== Hexose diphosphate ==

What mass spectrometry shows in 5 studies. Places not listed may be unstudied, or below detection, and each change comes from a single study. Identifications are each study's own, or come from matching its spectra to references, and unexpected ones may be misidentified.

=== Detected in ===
skeletal muscle (Bos taurus) | 2 studies
spleen B cells (Mus musculus) | 1 study
cecal contents (Mus musculus) | 1 study
colon mucosa (Mus musculus) | 1 study
hippocampus (Rattus norvegicus) | 1 study